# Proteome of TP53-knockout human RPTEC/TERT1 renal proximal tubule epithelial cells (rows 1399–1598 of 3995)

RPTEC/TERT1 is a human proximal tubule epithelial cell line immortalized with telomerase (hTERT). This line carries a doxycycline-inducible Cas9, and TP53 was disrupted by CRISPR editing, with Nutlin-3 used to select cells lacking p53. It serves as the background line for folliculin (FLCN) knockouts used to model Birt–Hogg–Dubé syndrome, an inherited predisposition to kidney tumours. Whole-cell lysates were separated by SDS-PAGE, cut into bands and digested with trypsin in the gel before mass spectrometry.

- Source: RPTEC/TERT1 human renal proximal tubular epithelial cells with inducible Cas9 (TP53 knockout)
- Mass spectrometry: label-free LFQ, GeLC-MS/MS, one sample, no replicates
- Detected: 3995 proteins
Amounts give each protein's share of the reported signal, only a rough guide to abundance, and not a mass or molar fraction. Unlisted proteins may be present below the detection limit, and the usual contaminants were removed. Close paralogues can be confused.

| rank | symbol | amount (ppm) |
| --- | --- | --- |
| 1399 | LBR | 54 |
| 1400 | SMAP | 54 |
| 1401 | ABR | 54 |
| 1402 | RPL7L1 | 54 |
| 1403 | NUP35 | 54 |
| 1404 | NUP88 | 54 |
| 1405 | PRPF3 | 54 |
| 1406 | PGM3 | 54 |
| 1407 | SLIRP | 54 |
| 1408 | RAC2/RHOJ/RHOQ | 54 |
| 1409 | ARHGAP18 | 54 |
| 1410 | TMX3 | 54 |
| 1411 | NUP210 | 54 |
| 1412 | SLC16A1 | 54 |
| 1413 | DNAJC10 | 54 |
| 1414 | WASHC2A | 54 |
| 1415 | STRBP | 54 |
| 1416 | LSS | 53 |
| 1417 | SCAMP3 | 53 |
| 1418 | PARVA/PARVB | 53 |
| 1419 | SH3BGRL | 53 |
| 1420 | PSMB7 | 53 |
| 1421 | SEC16A | 53 |
| 1422 | NIT2 | 53 |
| 1423 | P3H2 | 53 |
| 1424 | SPTLC1 | 53 |
| 1425 | WBP11 | 53 |
| 1426 | DYNC1LI1 | 53 |
| 1427 | NDUFS3 | 53 |
| 1428 | ANP32E | 53 |
| 1429 | MLEC | 53 |
| 1430 | TMEM43 | 53 |
| 1431 | VCAN | 53 |
| 1432 | GMPPB | 53 |
| 1433 | HELLS | 53 |
| 1434 | GLIPR2 | 53 |
| 1435 | WDR43 | 53 |
| 1436 | ME2 | 53 |
| 1437 | DNAJA2 | 53 |
| 1438 | TMEM165 | 52 |
| 1439 | SPON1 | 52 |
| 1440 | PCLAF | 52 |
| 1441 | PPP4R3A | 52 |
| 1442 | PNPO | 52 |
| 1443 | ELOC | 52 |
| 1444 | NDUFV1 | 52 |
| 1445 | BICC1 | 52 |
| 1446 | UHRF1 | 52 |
| 1447 | TBCD | 52 |
| 1448 | SNRPE | 52 |
| 1449 | EEF1E1 | 52 |
| 1450 | MRE11 | 52 |
| 1451 | SMARCC2 | 52 |
| 1452 | DENR | 52 |
| 1453 | SAP18 | 51 |
| 1454 | ECH1 | 51 |
| 1455 | LAD1 | 51 |
| 1456 | PDS5B | 51 |
| 1457 | CISD2 | 51 |
| 1458 | TAF15 | 51 |
| 1459 | VTA1 | 51 |
| 1460 | NDUFS2 | 51 |
| 1461 | SCFD1 | 51 |
| 1462 | DYNLRB1/DYNLRB2 | 51 |
| 1463 | TRIP6 | 51 |
| 1464 | DNAJC13 | 51 |
| 1465 | NDUFA10 | 51 |
| 1466 | DCTD | 51 |
| 1467 | NAA10/NAA11 | 51 |
| 1468 | SAMHD1 | 51 |
| 1469 | HM13 | 51 |
| 1470 | NCAPH | 51 |
| 1471 | SRSF10/SRSF12 | 51 |
| 1472 | MAPK14 | 50 |
| 1473 | MPST | 50 |
| 1474 | IVD | 50 |
| 1475 | HADH | 50 |
| 1476 | NCLN | 50 |
| 1477 | NCAPG | 50 |
| 1478 | PRPS2 | 50 |
| 1479 | SUCLA2 | 50 |
| 1480 | SYNJ2BP | 50 |
| 1481 | ARF6 | 50 |
| 1482 | SRPK1/SRPK3 | 50 |
| 1483 | PRKAR1A | 50 |
| 1484 | CDCP1 | 50 |
| 1485 | PTBP3 | 50 |
| 1486 | CTSA | 50 |
| 1487 | FARSA | 50 |
| 1488 | MRTO4 | 49 |
| 1489 | OGT | 49 |
| 1490 | SORBS3 | 49 |
| 1491 | PHGDH | 49 |
| 1492 | SWAP70 | 49 |
| 1493 | ACAD9 | 49 |
| 1494 | TIMM50 | 49 |
| 1495 | RAB3GAP1 | 49 |
| 1496 | ARF5 | 49 |
| 1497 | ATP5MG | 49 |
| 1498 | EXOSC10 | 49 |
| 1499 | IMPA1 | 49 |
| 1500 | TICAM2/TMED7 | 49 |
| 1501 | CARHSP1 | 49 |
| 1502 | SDCBP | 49 |
| 1503 | RAB21 | 49 |
| 1504 | RRP1B | 48 |
| 1505 | SYAP1 | 48 |
| 1506 | NAGK | 48 |
| 1507 | PSIP1 | 48 |
| 1508 | CRKL | 48 |
| 1509 | PTTG1IP | 48 |
| 1510 | MTCH2 | 48 |
| 1511 | SYNE1 | 48 |
| 1512 | OAT | 48 |
| 1513 | KPNA1 | 48 |
| 1514 | CD63 | 48 |
| 1515 | RTRAF | 48 |
| 1516 | DCBLD2 | 48 |
| 1517 | DPP9 | 48 |
| 1518 | CCAR1 | 48 |
| 1519 | SNRPF | 48 |
| 1520 | MESD | 48 |
| 1521 | DYNLT1 | 47 |
| 1522 | EPHX1 | 47 |
| 1523 | LSM14A | 47 |
| 1524 | TPD52 | 47 |
| 1525 | COPS4 | 47 |
| 1526 | UMPS | 47 |
| 1527 | PTPN11 | 47 |
| 1528 | COLGALT1 | 47 |
| 1529 | YAP1 | 47 |
| 1530 | GNA13 | 47 |
| 1531 | AIMP2 | 47 |
| 1532 | MOB1A/MOB1B | 47 |
| 1533 | NDUFB11 | 47 |
| 1534 | PDCD11 | 47 |
| 1535 | PPP2R2A/PPP2R2C/PPP2R2B | 47 |
| 1536 | PPT1 | 47 |
| 1537 | RBM8A | 47 |
| 1538 | BTF3L4 | 47 |
| 1539 | ITGA2 | 46 |
| 1540 | PPID | 46 |
| 1541 | CSNK2A2 | 46 |
| 1542 | PPIH | 46 |
| 1543 | KIF2C | 46 |
| 1544 | CPSF7 | 46 |
| 1545 | RAB32/RAB38 | 46 |
| 1546 | GTF2F1 | 46 |
| 1547 | HECTD1 | 46 |
| 1548 | LAMB3 | 46 |
| 1549 | TRMT10C | 46 |
| 1550 | CELSR1 | 46 |
| 1551 | CUL3 | 46 |
| 1552 | CBFB | 45 |
| 1553 | CIP2A | 45 |
| 1554 | PRMT5 | 45 |
| 1555 | NUDCD2 | 45 |
| 1556 | BOP1 | 45 |
| 1557 | PPP5C | 45 |
| 1558 | PSPC1 | 45 |
| 1559 | PDXDC1/PDXDC2P | 45 |
| 1560 | ZNF185 | 45 |
| 1561 | PYM1 | 45 |
| 1562 | KIFBP | 45 |
| 1563 | ME1 | 45 |
| 1564 | DDX27 | 45 |
| 1565 | GNA11 | 45 |
| 1566 | STAT6 | 45 |
| 1567 | NDUFA2 | 45 |
| 1568 | GNPDA1 | 45 |
| 1569 | CD9 | 45 |
| 1570 | SNX9 | 45 |
| 1571 | CYC1 | 44 |
| 1572 | EXOC4 | 44 |
| 1573 | ATP5IF1 | 44 |
| 1574 | LANCL1 | 44 |
| 1575 | MIX23 | 44 |
| 1576 | CTBP2 | 44 |
| 1577 | RBM39/RBM23 | 44 |
| 1578 | NPC1 | 44 |
| 1579 | SMU1 | 44 |
| 1580 | ASL | 44 |
| 1581 | PUM1 | 44 |
| 1582 | PRRC2A | 44 |
| 1583 | OSBP/OSBP2 | 44 |
| 1584 | SRPRA | 44 |
| 1585 | AASDHPPT | 44 |
| 1586 | NFKB1 | 44 |
| 1587 | USP7 | 44 |
| 1588 | MROH8 | 44 |
| 1589 | RAB8A/RAB15/RAB3C | 44 |
| 1590 | PES1 | 44 |
| 1591 | COPS3 | 44 |
| 1592 | PKN2 | 43 |
| 1593 | DHX36 | 43 |
| 1594 | ATG3 | 43 |
| 1595 | CCDC50 | 43 |
| 1596 | PTPN23 | 43 |
| 1597 | DPP7 | 43 |
| 1598 | SIRPA/SIRPB1/SIRPG | 43 |